**rpsJ (Small ribosomal subunit protein uS10), Clostridioides difficile**

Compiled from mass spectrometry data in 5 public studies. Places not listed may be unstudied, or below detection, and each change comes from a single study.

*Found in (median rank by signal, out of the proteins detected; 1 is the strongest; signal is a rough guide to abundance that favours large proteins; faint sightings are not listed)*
cultured cells (Clostridioides difficile with Agathobacter rectalis)	rank 27 of 1700 (1 study)
cultured cells	rank 26 of 1600 (3 studies, 13 to 30)
spores	rank 520 of 1100 (1 study)

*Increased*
Clostridioides difficile ATCC 9689 cells grown in RCM medium in a transwell bottom chamber; co-culture with Bifidobacterium longum (separated by transwell membrane, 10 h) vs monoculture: 1.8× (n=4)